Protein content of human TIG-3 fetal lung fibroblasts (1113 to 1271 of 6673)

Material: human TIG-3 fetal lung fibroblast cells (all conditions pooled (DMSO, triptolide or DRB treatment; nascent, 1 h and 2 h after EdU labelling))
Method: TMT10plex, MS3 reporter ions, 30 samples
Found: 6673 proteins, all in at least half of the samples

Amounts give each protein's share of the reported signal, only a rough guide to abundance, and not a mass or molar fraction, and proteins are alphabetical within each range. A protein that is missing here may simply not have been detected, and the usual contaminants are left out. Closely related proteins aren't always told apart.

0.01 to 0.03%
symbol	protein_id	name
ACAT1	P24752	Acetyl-CoA acetyltransferase, mitochondrial
ACSL3	O95573	Fatty acid CoA ligase Acsl3
ACTL6A	O96019	Actin-like protein 6A
AGO2	Q9UKV8	Protein argonaute-2
AIMP2	Q13155	Aminoacyl tRNA synthase complex-interacting multifunctional protein 2
ANAPC1	Q9H1A4	Anaphase-promoting complex subunit 1
ANKRD17	O75179	Ankyrin repeat domain-containing protein 17
ARFGAP2	Q8N6H7	ADP-ribosylation factor GTPase-activating protein 2
ARID1A	O14497	AT-rich interactive domain-containing protein 1A
ASH2L	Q9UBL3	Set1/Ash2 histone methyltransferase complex subunit ASH2
ATM	Q13315	Serine-protein kinase ATM
ATP6V1B2	P21281	V-type proton ATPase subunit B, brain isoform
ATRX	P46100	Transcriptional regulator ATRX
ATXN2L	Q8WWM7	Ataxin-2-like protein
BSG	P35613	Basigin
C1QBP	Q07021	Complement component 1 Q subcomponent-binding protein, mitochondrial
CD2AP	Q9Y5K6	CD2-associated protein
CDC42BPA	Q5VT25	Serine/threonine-protein kinase MRCK alpha
CDK11B	P21127	Cyclin-dependent kinase 11B
CDK12	Q9NYV4	Cyclin-dependent kinase 12
CIP29	Q567R9	CIP29 protein
CLINT1	Q14677	Clathrin interactor 1
CLTA	P09496	Clathrin light chain A
CLTB	P09497	Clathrin light chain B
COPZ1	P61923	Coatomer subunit zeta-1
CORO1B	Q9BR76	Coronin-1B
CORO2B	Q9UQ03	Coronin-2B
CPNE3	O75131	Copine-3
CSK	P41240	Tyrosine-protein kinase CSK
CTBP2	P56545	C-terminal-binding protein 2
CTR9	Q6PD62	RNA polymerase-associated protein CTR9 homolog
CTTNBP2NL	Q9P2B4	CTTNBP2 N-terminal-like protein
CUL5	Q93034	Cullin-5
DAZAP1	Q96EP5	DAZ-associated protein 1
DDX10	Q13206	Probable ATP-dependent RNA helicase DDX10
DDX3Y	O15523	ATP-dependent RNA helicase DDX3Y
DGKA	P23743	Diacylglycerol kinase alpha
DHX36	Q9H2U1	ATP-dependent DNA/RNA helicase DHX36
DIAPH1	O60610	Protein diaphanous homolog 1
DLAT	P10515	Dihydrolipoyllysine-residue acetyltransferase component of pyruvate dehydrogenase complex, mitochondrial
DNAJC11	Q9NVH1	DnaJ homolog subfamily C member 11
DYNC1LI2	O43237	Cytoplasmic dynein 1 light intermediate chain 2
EHD4	Q9H223	EH domain-containing protein 4
EIF2AK4	Q9P2K8	eIF-2-alpha kinase GCN2
EIF6	P56537	Eukaryotic translation initiation factor 6
ELP1	O95163	Elongator complex protein 1
EMG1	Q92979	Ribosomal RNA small subunit methyltransferase NEP1
ERLIN1	B0QZ43	Erlin
ESYT2	A0FGR8	Extended synaptotagmin-2
FILIP1L	Q4L180	Filamin A-interacting protein 1-like
FKBP15	Q5T1M5	FK506-binding protein 15
FMR1	Q06787	Fragile X messenger ribonucleoprotein 1
FRYL	O94915	Protein furry homolog-like
GAK	O14976	Cyclin-G-associated kinase
GBF1	Q92538	Golgi-specific brefeldin A-resistance guanine nucleotide exchange factor 1
GOLGA5	Q8TBA6	Golgin subfamily A member 5
GRSF1	Q12849	G-rich sequence factor 1
GYS1	P13807	Glycogen [starch] synthase, muscle
H1-10	Q92522	Histone H1.10
HDGFL2	Q7Z4V5	Hepatoma-derived growth factor-related protein 2
HECTD1	Q9ULT8	E3 ubiquitin-protein ligase HECTD1
HMGB3	O15347	High mobility group protein B3
HMGN4	O00479	High mobility group nucleosome-binding domain-containing protein 4
IPO9	Q96P70	Importin-9
ITCH	Q96J02	E3 ubiquitin-protein ligase Itchy homolog
ITGA2	P17301	Integrin alpha-2
ITSN1	Q15811	Intersectin-1
KDM1A	O60341	Lysine-specific histone demethylase 1A
KIF11	P52732	Kinesin-like protein KIF11
KIF20B	Q96Q89	Kinesin-like protein KIF20B
LARP4B	Q92615	La-related protein 4B
LEMD3	Q9Y2U8	Inner nuclear membrane protein Man1
LGALS1	P09382	Galectin-1
LIG3	P49916	DNA ligase 3
LMOD1	P29536	Leiomodin-1
MAD1L1	Q9Y6D9	Mitotic spindle assembly checkpoint protein MAD1
MBNL1	Q9NR56	Muscleblind-like protein 1
MLH1	P40692	DNA mismatch repair protein Mlh1
MPDZ	O75970	Multiple PDZ domain protein
MRE11	P49959	Double-strand break repair protein MRE11
MRTO4	Q9UKD2	mRNA turnover protein 4 homolog
MTCL1	Q9Y4B5	Microtubule cross-linking factor 1
MTHFD1L	Q6UB35	Monofunctional C1-tetrahydrofolate synthase, mitochondrial
NAP1L4	Q99733	Nucleosome assembly protein 1-like 4
NCBP1	Q09161	Nuclear cap-binding protein subunit 1
NF2	P35240	Merlin
NOC2L	Q9Y3T9	Nucleolar complex protein 2 homolog
NOC4L	Q9BVI4	Nucleolar complex protein 4 homolog
NOL6	Q9H6R4	Nucleolar protein 6
NOL9	Q5SY16	Polynucleotide 5'-hydroxyl-kinase NOL9
NOP14	P78316	Nucleolar protein 14
NPEPPS	P55786	Puromycin-sensitive aminopeptidase
NRBP1	Q9UHY1	Nuclear receptor-binding protein
OPTN	Q96CV9	Optineurin
PAFAH1B1	P43034	Platelet-activating factor acetylhydrolase IB subunit beta
PDHB	P11177	Pyruvate dehydrogenase E1 component subunit beta, mitochondrial
PHIP	Q8WWQ0	PH-interacting protein
PIK3C2A	O00443	Phosphatidylinositol 4-phosphate 3-kinase C2 domain-containing subunit alpha
PKN2	Q16513	Serine/threonine-protein kinase N2
PTPN11	Q06124	Tyrosine-protein phosphatase non-receptor type 11
PTPN23	Q9H3S7	Tyrosine-protein phosphatase non-receptor type 23
PUS7	Q96PZ0	Pseudouridylate synthase 7 homolog
PWP2	Q15269	Periodic tryptophan protein 2 homolog
RAB3GAP2	Q9H2M9	Rab3 GTPase-activating protein non-catalytic subunit
RABGAP1	Q9Y3P9	Rab GTPase-activating protein 1
RAP1B/RAP1A/RAP1BL	P61224	Ras-related protein Rap-1b
RASA3	Q14644	Ras GTPase-activating protein 3
RBBP6	Q7Z6E9	E3 ubiquitin-protein ligase RBBP6
RFC4	P35249	Replication factor C subunit 4
RHOA	P61586	Transforming protein RhoA
RPL24	P83731	Large ribosomal subunit protein eL24
RPL27	P61353	Large ribosomal subunit protein eL27
RPL34	P49207	Large ribosomal subunit protein eL34
RRM2	P31350	Ribonucleoside-diphosphate reductase subunit M2
RRP1	P56182	Ribosomal RNA processing protein 1 homolog A
RRP1B	Q14684	Ribosomal RNA processing protein 1 homolog B
RTN4	Q6IPN0	Reticulon
SACM1L	Q9NTJ5	Phosphatidylinositol-3-phosphatase SAC1
SAMM50	Q9Y512	Sorting and assembly machinery component 50 homolog
SAP18	O00422	Histone deacetylase complex subunit SAP18
SAR1A	Q9NR31	Small COPII coat GTPase SAR1A
SDAD1	Q9NVU7	Protein SDA1 homolog
SEC23IP	Q9Y6Y8	SEC23-interacting protein
SEC63	Q9UGP8	Translocation protein SEC63 homolog
SH3KBP1	Q96B97	SH3 domain-containing kinase-binding protein 1
SKIC8	Q9GZS3	Superkiller complex protein 8
SLC25A5	P05141	ADP/ATP translocase 2
SLK	Q9H2G2	STE20-like serine/threonine-protein kinase
SMS	P52788	Spermine synthase
SNX6	Q9UNH7	Sorting nexin-6
SOAT1	P35610	Sterol O-acyltransferase 1
SPAG9	O60271	C-Jun-amino-terminal kinase-interacting protein 4
SRSF6	Q13247	Serine/arginine-rich splicing factor 6
STAM	Q92783	Signal transducing adapter molecule 1
SUGP2	Q8IX01	SURP and G-patch domain-containing protein 2
TALDO1	P37837	Transaldolase
TBL1XR1	Q9BZK7	F-box-like/WD repeat-containing protein TBL1XR1
TBL2	Q9Y4P3	Transducin beta-like protein 2
TCEA1	P23193	Transcription elongation factor A protein 1
TCIRG1	Q13488	V-type proton ATPase 116 kDa subunit a 3
TEX10	Q9NXF1	Testis-expressed protein 10
THUMPD1	Q9NXG2	THUMP domain-containing protein 1
TMED2	Q15363	Transmembrane emp24 domain-containing protein 2
TMF1	P82094	TATA element modulatory factor
TMX3	Q96JJ7	Protein disulfide-isomerase TMX3
TNPO3	Q9Y5L0	Transportin-3
TOMM40	O96008	Mitochondrial import receptor subunit TOM40 homolog
TPX2	Q9ULW0	Targeting protein for Xklp2
TRMT6	Q9UJA5	tRNA (adenine(58)-N(1))-methyltransferase non-catalytic subunit TRM6
TUBB6	Q9BUF5	Tubulin beta-6 chain
TWF1	Q12792	Twinfilin-1
UBE2L3	P68036	Ubiquitin-conjugating enzyme E2 L3
UQCRC2	P22695	Cytochrome b-c1 complex subunit 2, mitochondrial
VIRMA	Q69YN4	Protein virilizer homolog
VPS13C	Q709C8	Intermembrane lipid transfer protein VPS13C
WASHC2A	Q641Q2	WASH complex subunit 2A
WDR46	O15213	WD repeat-containing protein 46
XPO5	Q9HAV4	Exportin-5
ZC3H14	Q6PJT7	Zinc finger CCCH domain-containing protein 14